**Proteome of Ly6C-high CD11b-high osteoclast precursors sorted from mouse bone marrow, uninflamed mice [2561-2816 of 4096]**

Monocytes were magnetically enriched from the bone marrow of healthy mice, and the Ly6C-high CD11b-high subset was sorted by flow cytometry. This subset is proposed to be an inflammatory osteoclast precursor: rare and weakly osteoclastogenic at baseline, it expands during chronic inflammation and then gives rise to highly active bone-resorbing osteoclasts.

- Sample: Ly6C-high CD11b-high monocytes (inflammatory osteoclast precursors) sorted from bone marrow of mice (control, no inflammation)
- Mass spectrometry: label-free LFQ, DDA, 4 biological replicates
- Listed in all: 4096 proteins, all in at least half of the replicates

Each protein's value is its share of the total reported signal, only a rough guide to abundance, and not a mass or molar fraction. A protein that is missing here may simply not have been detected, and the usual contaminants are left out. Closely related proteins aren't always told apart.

| rank | gene name | accession | name | share (ppm) |
| --- | --- | --- | --- | --- |
| 2561 | Wdr37 | Q8CBE3 | WD repeat-containing protein 37 | 20 |
| 2562 | Slc15a4 | Q91W98 | Solute carrier family 15 member 4 | 20 |
| 2563 | Orai1 | Q8BWG9 | Calcium release-activated calcium channel protein 1 | 20 |
| 2564 | Dync1li2 | Q6PDL0 | Cytoplasmic dynein 1 light intermediate chain 2 | 19 |
| 2565 | Camk2d | Q6PHZ2 | Calcium/calmodulin-dependent protein kinase type II subunit delta | 19 |
| 2566 | Kdm2a | P59997 | Lysine-specific demethylase 2A | 19 |
| 2567 | Ncbp2 | Q9CQ49 | Nuclear cap-binding protein subunit 2 | 19 |
| 2568 | Nfya | P23708 | Nuclear transcription factor Y subunit alpha | 19 |
| 2569 | Rab3gap1 | Q80UJ7 | Rab3 GTPase-activating protein catalytic subunit | 19 |
| 2570 | Csnk1d | Q9DC28 | Casein kinase I isoform delta | 19 |
| 2571 | Pdxdc1 | Q99K01 | Pyridoxal-dependent decarboxylase domain-containing protein 1 | 19 |
| 2572 | Rexo2 | Q9D8S4 | Oligoribonuclease, mitochondrial | 19 |
| 2573 | Klf4 | Q60793 | Krueppel-like factor 4 | 19 |
| 2574 | Prkra | Q9WTX2 | Interferon-inducible double-stranded RNA-dependent protein kinase activator A | 19 |
| 2575 | Nelfa | Q8BG30 | Negative elongation factor A | 19 |
| 2576 | Chp1 | P61022 | Calcineurin B homologous protein 1 | 19 |
| 2577 | Grk6 | O70293 | G protein-coupled receptor kinase 6 | 19 |
| 2578 | Ssbp1 | Q9CYR0 | Single-stranded DNA-binding protein, mitochondrial | 19 |
| 2579 | Pclaf | Q9CQX4 | PCNA-associated factor | 19 |
| 2580 | Vbp1 | P61759 | Prefoldin subunit 3 | 19 |
| 2581 | Parp9 | Q8CAS9 | Protein mono-ADP-ribosyltransferase PARP9 | 19 |
| 2582 | Pdcl | Q9DBX2 | Phosducin-like protein | 19 |
| 2583 | Dhdh | Q9DBB8 | Trans-1,2-dihydrobenzene-1,2-diol dehydrogenase | 19 |
| 2584 | Casp7 | P97864 | Caspase-7 | 19 |
| 2585 | Ints4 | Q8CIM8 | Integrator complex subunit 4 | 19 |
| 2586 | Usp10 | P52479 | Ubiquitin carboxyl-terminal hydrolase 10 | 19 |
| 2587 | Ddx18 | Q8K363 | ATP-dependent RNA helicase DDX18 | 19 |
| 2588 | Coasy | Q9DBL7 | Bifunctional coenzyme A synthase | 19 |
| 2589 | Sod2 | P09671 | Superoxide dismutase [Mn], mitochondrial | 19 |
| 2590 | Rtf1 | A2AQ19 | RNA polymerase-associated protein RTF1 homolog | 19 |
| 2591 | Ubxn7 | Q6P5G6 | UBX domain-containing protein 7 | 19 |
| 2592 | Gripap1 | Q8VD04 | GRIP1-associated protein 1 | 19 |
| 2593 | Utrn | E9Q6R7 | Utrophin | 19 |
| 2594 | Ciao1 | Q99KN2 | Probable cytosolic iron-sulfur protein assembly protein CIAO1 | 19 |
| 2595 | Clcc1 | Q99LI2 | Chloride channel CLIC-like protein 1 | 19 |
| 2596 | Exosc7 | Q9D0M0 | Exosome complex exonuclease RRP42 | 19 |
| 2597 | Anks1a | P59672 | Ankyrin repeat and SAM domain-containing protein 1A | 19 |
| 2598 | Gfpt1 | P47856 | Glutamine--fructose-6-phosphate aminotransferase [isomerizing] 1 | 19 |
| 2599 | Ash2l | Q91X20 | Set1/Ash2 histone methyltransferase complex subunit ASH2 | 19 |
| 2600 | Rrp8 | Q9DB85 | Ribosomal RNA-processing protein 8 | 19 |
| 2601 | Cd93 | O89103 | Complement component C1q receptor | 19 |
| 2602 | Exosc3 | Q7TQK4 | Exosome complex component RRP40 | 19 |
| 2603 | Gpsm3 | Q3U1Z5 | G-protein-signaling modulator 3 | 19 |
| 2604 | Sap130 | Q8BIH0 | Histone deacetylase complex subunit SAP130 | 19 |
| 2605 | Wdr36 | Q3TAQ9 | WD repeat domain 36 | 19 |
| 2606 | Nol6 | Q8R5K4 | Nucleolar protein 6 | 19 |
| 2607 | Thoc5 | Q8BKT7 | THO complex subunit 5 homolog | 19 |
| 2608 | Aarsd1 | Q3THG9 | Alanyl-tRNA editing protein Aarsd1 | 19 |
| 2609 | Elf1 | Q60775 | ETS-related transcription factor Elf-1 | 19 |
| 2610 | Pom121 | Q8K3Z9 | Nuclear envelope pore membrane protein POM 121 | 18 |
| 2611 | Trpv2 | Q9WTR1 | Transient receptor potential cation channel subfamily V member 2 | 18 |
| 2612 | Eml3 | Q8VC03 | Echinoderm microtubule-associated protein-like 3 | 18 |
| 2613 | Rbm42 | Q91V81 | RNA-binding protein 42 | 18 |
| 2614 | Kif2a | P28740 | Kinesin-like protein KIF2A | 18 |
| 2615 | Denr | Q9CQJ6 | Density-regulated protein | 18 |
| 2616 | Supt4h1b/Supt4h1a | Q9Z199 | Transcription elongation factor SPT4-B | 18 |
| 2617 | Ptpn2 | Q06180 | Tyrosine-protein phosphatase non-receptor type 2 | 18 |
| 2618 | Tlr9 | Q9EQU3 | Toll-like receptor 9 | 18 |
| 2619 | Llph | Q9D945 | Protein LLP homolog | 18 |
| 2620 | Ssr3 | Q9DCF9 | Translocon-associated protein subunit gamma | 18 |
| 2621 | Atl2 | Q6PA06 | Atlastin-2 | 18 |
| 2622 | Alg5 | Q9DB25 | Dolichyl-phosphate beta-glucosyltransferase | 18 |
| 2623 | Brd3 | Q8K2F0 | Bromodomain-containing protein 3 | 18 |
| 2624 | Arl6ip6 | Q8BH07 | ADP-ribosylation factor-like protein 6-interacting protein 6 | 18 |
| 2625 | Nelfb | Q8C4Y3 | Negative elongation factor B | 18 |
| 2626 | Znf598 | Q80YR4 | E3 ubiquitin-protein ligase ZNF598 | 18 |
| 2627 | Parp2 | O88554 | Poly [ADP-ribose] polymerase 2 | 18 |
| 2628 | Spin1 | Q61142 | Spindlin-1 | 18 |
| 2629 | Reps1 | O54916 | RalBP1-associated Eps domain-containing protein 1 | 18 |
| 2630 | Drap1 | Q9D6N5 | Dr1-associated corepressor | 18 |
| 2631 | Arl8a | Q8VEH3 | ADP-ribosylation factor-like protein 8A | 18 |
| 2632 | Mfap1b/Mfap1a | C0HKD9 | Microfibrillar-associated protein 1B | 18 |
| 2633 | Setd1a | E9PYH6 | Histone-lysine N-methyltransferase SETD1A | 18 |
| 2634 | Tiprl | Q8BH58 | TIP41-like protein | 18 |
| 2635 | Riox2 | Q8CD15 | Ribosomal oxygenase 2 | 18 |
| 2636 | Heatr1 | G3X9B1 | HEAT repeat-containing protein 1 | 18 |
| 2637 | Ppme1 | Q8BVQ5 | Protein phosphatase methylesterase 1 | 18 |
| 2638 | Trim12c | D3Z3L3 | Tripartite motif-containing 12C | 18 |
| 2639 | Pde12 | Q3TIU4 | 2',5'-phosphodiesterase 12 | 18 |
| 2640 | Bicd2 | Q921C5 | Protein bicaudal D homolog 2 | 18 |
| 2641 | Arfgap1 | Q9EPJ9 | ADP-ribosylation factor GTPase-activating protein 1 | 18 |
| 2642 | Tbrg4 | Q91YM4 | FAST kinase domain-containing protein 4 | 18 |
| 2643 | Emc3 | Q99KI3 | ER membrane protein complex subunit 3 | 18 |
| 2644 | Abraxas2 | Q3TCJ1 | BRISC complex subunit Abraxas 2 | 18 |
| 2645 | Rgs19 | Q9CX84 | Regulator of G-protein signaling 19 | 18 |
| 2646 | Ahctf1 | Q8CJF7 | Protein ELYS | 18 |
| 2647 | Dhodh | O35435 | Dihydroorotate dehydrogenase (quinone), mitochondrial | 18 |
| 2648 | Csrp2 | P97314 | Cysteine and glycine-rich protein 2 | 18 |
| 2649 | Ncapd3 | Q6ZQK0 | Condensin-2 complex subunit D3 | 18 |
| 2650 | Mndal | D0QMC3 | Myeloid cell nuclear differentiation antigen-like protein | 18 |
| 2651 | Agfg1 | Q8K2K6 | Arf-GAP domain and FG repeat-containing protein 1 | 18 |
| 2652 | Trrap | Q80YV3 | Transformation/transcription domain-associated protein | 18 |
| 2653 | Zmynd8 | A2A484 | Zinc finger, MYND-type containing 8 | 18 |
| 2654 | Ptpn12 | P35831 | Tyrosine-protein phosphatase non-receptor type 12 | 18 |
| 2655 | Ifi203 | O35368 | Interferon-activable protein 203 | 18 |
| 2656 | Phactr2 | B1AVP0 | Phosphatase and actin regulator | 18 |
| 2657 | Xrcc1 | Q60596 | DNA repair protein XRCC1 | 18 |
| 2658 | Mark2 | Q05512 | Serine/threonine-protein kinase MARK2 | 18 |
| 2659 | Cebpa | P53566 | CCAAT/enhancer-binding protein alpha | 17 |
| 2660 | Mrps22 | Q9CXW2 | Small ribosomal subunit protein mS22 | 17 |
| 2661 | Thoc1 | Q8R3N6 | THO complex subunit 1 | 17 |
| 2662 | Mrps9 | Q9D7N3 | Small ribosomal subunit protein uS9m | 17 |
| 2663 | Emc7 | Q9EP72 | Endoplasmic reticulum membrane protein complex subunit 7 | 17 |
| 2664 | Iws1 | Q8C1D8 | Protein IWS1 homolog | 17 |
| 2665 | Ube2v2 | Q9D2M8 | Ubiquitin-conjugating enzyme E2 variant 2 | 17 |
| 2666 | Phpt1 | Q9DAK9 | 14 kDa phosphohistidine phosphatase | 17 |
| 2667 | Spg21 | Q9CQC8 | Maspardin | 17 |
| 2668 | Ttc38 | A3KMP2 | Tetratricopeptide repeat protein 38 | 17 |
| 2669 | Gsk3a | Q2NL51 | Glycogen synthase kinase-3 alpha | 17 |
| 2670 | Stx5 | Q8K1E0 | Syntaxin-5 | 17 |
| 2671 | Ints1 | Q6P4S8 | Integrator complex subunit 1 | 17 |
| 2672 | Arfgef1 | G3X9K3 | Brefeldin A-inhibited guanine nucleotide-exchange protein 1 | 17 |
| 2673 | Nagk | Q9QZ08 | N-acetyl-D-glucosamine kinase | 17 |
| 2674 | Nedd8 | P29595 | Ubiquitin-like protein NEDD8 | 17 |
| 2675 | Smap1 | Q91VZ6 | Stromal membrane-associated protein 1 | 17 |
| 2676 | Nfs1 | Q9Z1J3 | Cysteine desulfurase | 17 |
| 2677 | Ncor2 | Q9WU42 | Nuclear receptor corepressor 2 | 17 |
| 2678 | Tgfb1 | P04202 | Transforming growth factor beta-1 proprotein | 17 |
| 2679 | Cip2a | Q8BWY9 | Protein CIP2A | 17 |
| 2680 | Mmut | P16332 | Methylmalonyl-CoA mutase, mitochondrial | 17 |
| 2681 | Ado | Q6PDY2 | 2-aminoethanethiol dioxygenase | 17 |
| 2682 | Acp5 | Q05117 | Tartrate-resistant acid phosphatase type 5 | 17 |
| 2683 | Fbxo22 | Q78JE5 | F-box only protein 22 | 17 |
| 2684 | Alad | P10518 | Delta-aminolevulinic acid dehydratase | 17 |
| 2685 | Irak3 | Q8K4B2 | Interleukin-1 receptor-associated kinase 3 | 17 |
| 2686 | Ncaph2 | Q8BSP2 | Condensin-2 complex subunit H2 | 17 |
| 2687 | Mapk9 | Q9WTU6 | Mitogen-activated protein kinase 9 | 17 |
| 2688 | Oxa1l | Q8BGA9 | Mitochondrial inner membrane protein OXA1L | 17 |
| 2689 | Rbmx | Q9WV02 | RNA-binding motif protein, X chromosome | 17 |
| 2690 | Exoc6 | Q8R313 | Exocyst complex component 6 | 17 |
| 2691 | Cebpz | P53569 | CCAAT/enhancer-binding protein zeta | 17 |
| 2692 | Dnph1 | Q80VJ3 | 5-hydroxymethyl-dUMP N-hydrolase | 17 |
| 2693 | Rab5a | Q9CQD1 | Ras-related protein Rab-5A | 17 |
| 2694 | Lpcat1 | Q3TFD2 | Lysophosphatidylcholine acyltransferase 1 | 17 |
| 2695 | Ermp1 | Q3UVK0 | Endoplasmic reticulum metallopeptidase 1 | 17 |
| 2696 | Hltf | Q6PCN7 | Helicase-like transcription factor | 17 |
| 2697 | Paxbp1 | P58501 | PAX3- and PAX7-binding protein 1 | 17 |
| 2698 | Mdn1 | A2ANY6 | Midasin | 17 |
| 2699 | Selenot | P62342 | Thioredoxin reductase-like selenoprotein T | 17 |
| 2700 | Ap1g2 | O88512 | AP-1 complex subunit gamma-like 2 | 17 |
| 2701 | Itch | Q8C863 | E3 ubiquitin-protein ligase Itchy | 17 |
| 2702 | Pik3c3 | Q6PF93 | Phosphatidylinositol 3-kinase catalytic subunit type 3 | 17 |
| 2703 | Zzef1 | Q5SSH7 | Zinc finger ZZ-type and EF-hand domain-containing protein 1 | 17 |
| 2704 | Tasor | Q69ZR9 | Protein TASOR | 17 |
| 2705 | Vezf1 | Q5SXC4 | Vascular endothelial zinc finger 1 | 17 |
| 2706 | Wac | Q924H7 | WW domain-containing adapter protein with coiled-coil | 17 |
| 2707 | Ttr | P07309 | Transthyretin | 17 |
| 2708 | Xrn1 | P97789 | 5'-3' exoribonuclease 1 | 17 |
| 2709 | Tars2 | Q3UQ84 | Threonine--tRNA ligase, mitochondrial | 17 |
| 2710 | Ntpcr | Q9CQA9 | Cancer-related nucleoside-triphosphatase homolog | 17 |
| 2711 | Cenpc | P49452 | Centromere protein C | 17 |
| 2712 | Vma22 | Q8VE99 | Vacuolar ATPase assembly protein VMA22 | 17 |
| 2713 | Tsr1 | Q5SWD9 | Pre-rRNA-processing protein TSR1 homolog | 17 |
| 2714 | Cpsf2 | O35218 | Cleavage and polyadenylation specificity factor subunit 2 | 17 |
| 2715 | Aak1 | Q3UHJ0 | AP2-associated protein kinase 1 | 17 |
| 2716 | Afg3l2 | Q8JZQ2 | Mitochondrial inner membrane m-AAA protease component AFG3L2 | 17 |
| 2717 | Gtf2e1 | Q9D0D5 | General transcription factor IIE subunit 1 | 17 |
| 2718 | Ppt1 | O88531 | Palmitoyl-protein thioesterase 1 | 17 |
| 2719 | Synj2bp | Q9D6K5 | Synaptojanin-2-binding protein | 17 |
| 2720 | Ints3 | Q7TPD0 | Integrator complex subunit 3 | 16 |
| 2721 | Hint2 | Q9D0S9 | Adenosine 5'-monophosphoramidase HINT2 | 16 |
| 2722 | IntS13 | Q8QZV7 | Integrator complex subunit 13 | 16 |
| 2723 | Mif | P34884 | Macrophage migration inhibitory factor | 16 |
| 2724 | Ptges2 | Q8BWM0 | Prostaglandin E synthase 2 | 16 |
| 2725 | Helb | Q6NVF4 | DNA helicase B | 16 |
| 2726 | Rbm12 | Q8R4X3 | RNA-binding protein 12 | 16 |
| 2727 | Dap3 | Q9ER88 | Small ribosomal subunit protein mS29 | 16 |
| 2728 | Tes | P47226 | Testin | 16 |
| 2729 | Dynlrb1 | P62627 | Dynein light chain roadblock-type 1 | 16 |
| 2730 | Nudt16l1 | Q8VHN8 | Tudor-interacting repair regulator protein | 16 |
| 2731 | Dlg1 | Q811D0 | Disks large homolog 1 | 16 |
| 2732 | Znf326 | O88291 | DBIRD complex subunit ZNF326 | 16 |
| 2733 | Ppp4r1 | Q8K2V1 | Serine/threonine-protein phosphatase 4 regulatory subunit 1 | 16 |
| 2734 | Lsm6 | P62313 | U6 snRNA-associated Sm-like protein LSm6 | 16 |
| 2735 | Rap2c | Q8BU31 | Ras-related protein Rap-2c | 16 |
| 2736 | Gss | P51855 | Glutathione synthetase | 16 |
| 2737 | Virma | A2AIV2 | Protein virilizer homolog | 16 |
| 2738 | Top3b | Q9Z321 | DNA topoisomerase 3-beta-1 | 16 |
| 2739 | Acp6 | Q8BP40 | Lysophosphatidic acid phosphatase type 6 | 16 |
| 2740 | Clpp | O88696 | ATP-dependent Clp protease proteolytic subunit, mitochondrial | 16 |
| 2741 | Terf2 | O35144 | Telomeric repeat-binding factor 2 | 16 |
| 2742 | Nup188 | Q6ZQH8 | Nucleoporin NUP188 | 16 |
| 2743 | Wdr33 | Q8K4P0 | pre-mRNA 3' end processing protein WDR33 | 16 |
| 2744 | Rbm27 | Q5SFM8 | RNA-binding protein 27 | 16 |
| 2745 | Psmf1 | Q8BHL8 | Proteasome inhibitor PI31 subunit | 16 |
| 2746 | Cluh | Q5SW19 | Clustered mitochondria protein homolog | 16 |
| 2747 | Fgd2 | Q8BY35 | FYVE, RhoGEF and PH domain-containing protein 2 | 16 |
| 2748 | Nrf1 | Q9WU00 | Nuclear respiratory factor 1 | 16 |
| 2749 | Vps11 | Q91W86 | Vacuolar protein sorting-associated protein 11 homolog | 16 |
| 2750 | Rgs18 | Q99PG4 | Regulator of G-protein signaling 18 | 16 |
| 2751 | Timm10 | P62073 | Mitochondrial import inner membrane translocase subunit Tim10 | 16 |
| 2752 | Crot | Q9DC50 | Peroxisomal carnitine O-octanoyltransferase | 16 |
| 2753 | Tbc1d10b | Q8BHL3 | TBC1 domain family member 10B | 16 |
| 2754 | Prune1 | Q8BIW1 | Exopolyphosphatase PRUNE1 | 16 |
| 2755 | Pfkfb3 | A7UAK5 | 6-phosphofructo-2-kinase/fructose-2, 6-biphosphatase 3 splice variant 2 | 16 |
| 2756 | Kctd10 | Q922M3 | BTB/POZ domain-containing adapter for CUL3-mediated RhoA degradation protein 3 | 16 |
| 2757 | Marcksl1 | P28667 | MARCKS-related protein | 16 |
| 2758 | Serpina1d | Q00897 | Alpha-1-antitrypsin 1-4 | 16 |
| 2759 | Mgat2 | Q921V5 | Alpha-1,6-mannosyl-glycoprotein 2-beta-N-acetylglucosaminyltransferase | 16 |
| 2760 | Gopc | Q8BH60 | Golgi-associated PDZ and coiled-coil motif-containing protein | 16 |
| 2761 | Pcid2 | Q8BFV2 | PCI domain-containing protein 2 | 16 |
| 2762 | Tradd | Q3U0V2 | Tumor necrosis factor receptor type 1-associated DEATH domain protein | 16 |
| 2763 | Lgals9 | O08573 | Galectin-9 | 16 |
| 2764 | Saal1 | Q9D2C2 | Protein SAAL1 | 16 |
| 2765 | Sp2 | Q9D2H6 | Transcription factor Sp2 | 16 |
| 2766 | Trnt1 | Q8K1J6 | CCA tRNA nucleotidyltransferase 1, mitochondrial | 16 |
| 2767 | Galnt2 | Q6PB93 | Polypeptide N-acetylgalactosaminyltransferase 2 | 16 |
| 2768 | Mrpl37 | Q921S7 | Large ribosomal subunit protein mL37 | 16 |
| 2769 | Cept1 | Q8BGS7 | Choline/ethanolaminephosphotransferase 1 | 16 |
| 2770 | Adgre1 | Q61549 | Adhesion G protein-coupled receptor E1 | 16 |
| 2771 | Gns | Q8BFR4 | N-acetylglucosamine-6-sulfatase | 16 |
| 2772 | Paf1 | Q8K2T8 | RNA polymerase II-associated factor 1 homolog | 16 |
| 2773 | QNG1 | G3X8U3 | Queuosine 5'-phosphate N-glycosylase/hydrolase | 16 |
| 2774 | Timm13 | P62075 | Mitochondrial import inner membrane translocase subunit Tim13 | 16 |
| 2775 | Exosc6 | Q8BTW3 | Exosome complex component MTR3 | 16 |
| 2776 | Mms19 | Q9D071 | MMS19 nucleotide excision repair protein homolog | 16 |
| 2777 | Cul5 | Q9D5V5 | Cullin-5 | 16 |
| 2778 | Erbin | Q80TH2 | Erbin | 16 |
| 2779 | Mrps30 | Q9D0G0 | Large ribosomal subunit protein mL65 | 16 |
| 2780 | Adam17 | Q9Z0F8 | Disintegrin and metalloproteinase domain-containing protein 17 | 16 |
| 2781 | Smap | Q9R0P4 | Small acidic protein | 16 |
| 2782 | Chchd2 | Q9D1L0 | Coiled-coil-helix-coiled-coil-helix domain-containing protein 2 | 16 |
| 2783 | Tor3a | Q9ER38 | Torsin-3A | 16 |
| 2784 | Lancl2 | Q9JJK2 | LanC-like protein 2 | 16 |
| 2785 | Selplg | Q62170 | P-selectin glycoprotein ligand 1 | 16 |
| 2786 | Mob2 | Q8VI63 | MOB kinase activator 2 | 16 |
| 2787 | Cog3 | Q8CI04 | Conserved oligomeric Golgi complex subunit 3 | 16 |
| 2788 | Trim21 | Q62191 | E3 ubiquitin-protein ligase TRIM21 | 16 |
| 2789 | Mre11 | Q61216 | Double-strand break repair protein MRE11 | 16 |
| 2790 | Q8K039 | Q8K039 | Uncharacterized protein KIAA1143 homolog | 16 |
| 2791 | Mrpl40 | Q9Z2Q5 | Large ribosomal subunit protein mL40 | 16 |
| 2792 | Dhx16 | G3X8X0 | Pre-mRNA-splicing factor ATP-dependent RNA helicase DHX16 | 15 |
| 2793 | Htatsf1 | Q8BGC0 | 17S U2 SnRNP complex component HTATSF1 | 15 |
| 2794 | Ppil2 | Q9D787 | RING-type E3 ubiquitin-protein ligase PPIL2 | 15 |
| 2795 | Exosc9 | Q9JHI7 | Exosome complex component RRP45 | 15 |
| 2796 | Pik3cd | O35904 | Phosphatidylinositol 4,5-bisphosphate 3-kinase catalytic subunit delta isoform | 15 |
| 2797 | Hsd11b1 | P50172 | 11-beta-hydroxysteroid dehydrogenase 1 | 15 |
| 2798 | Cpsf7 | Q8BTV2 | Cleavage and polyadenylation specificity factor subunit 7 | 15 |
| 2799 | Mtmr6 | Q8VE11 | Phosphatidylinositol-3,5-bisphosphate 3-phosphatase MTMR6 | 15 |
| 2800 | Dnajc11 | Q5U458 | DnaJ homolog subfamily C member 11 | 15 |
| 2801 | Pals2 | Q9JLB0 | Protein PALS2 | 15 |
| 2802 | Poglut1 | Q8BYB9 | Protein O-glucosyltransferase 1 | 15 |
| 2803 | Cltb | Q6IRU5 | Clathrin light chain B | 15 |
| 2804 | Mad1l1 | Q9WTX8 | Mitotic spindle assembly checkpoint protein MAD1 | 15 |
| 2805 | Ythdc2 | B2RR83 | 3'-5' RNA helicase YTHDC2 | 15 |
| 2806 | Stau1 | Q9Z108 | Double-stranded RNA-binding protein Staufen homolog 1 | 15 |
| 2807 | Itgav | P43406 | Integrin alpha-V | 15 |
| 2808 | Sqstm1 | Q64337 | Sequestosome-1 | 15 |
| 2809 | Nusap1 | Q9ERH4 | Nucleolar and spindle-associated protein 1 | 15 |
| 2810 | Tdp1 | Q8BJ37 | Tyrosyl-DNA phosphodiesterase 1 | 15 |
| 2811 | Mak16 | Q8BGS0 | Protein MAK16 homolog | 15 |
| 2812 | Plcl2 | Q8K394 | Inactive phospholipase C-like protein 2 | 15 |
| 2813 | Armt1 | A6H630 | Damage-control phosphatase ARMT1 | 15 |
| 2814 | Akap10 | O88845 | A-kinase anchor protein 10, mitochondrial | 15 |
| 2815 | Acsf3 | Q3URE1 | Malonate--CoA ligase ACSF3, mitochondrial | 15 |
| 2816 | Tax1bp1 | Q3UKC1 | Tax1-binding protein 1 homolog | 15 |